**CHLRE_06g293250v5, C-CAP/cofactor C-like domain-containing protein, Chlamydomonas reinhardtii**

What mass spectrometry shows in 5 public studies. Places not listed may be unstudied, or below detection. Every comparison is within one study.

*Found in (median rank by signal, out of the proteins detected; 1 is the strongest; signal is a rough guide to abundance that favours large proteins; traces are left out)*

* cultured cells — no. 2900 of 7100 (3 studies, 2600 to 5300)

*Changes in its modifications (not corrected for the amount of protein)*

* S207 phosphorylation (CHLRE_06g293250v5): PetD ΔN vs wild type — Chlamydomonas reinhardtii cells — quantified only in PetD ΔN (n=4)
* S262 phosphorylation (CHLRE_06g293250v5): high light for 24 h vs normal light — Chlamydomonas reinhardtii cells grown photoautotrophically in TP medium (strains CC-124, CC-125 and CC-4375 IFT46::YFP) — 1.7-fold higher (n=12)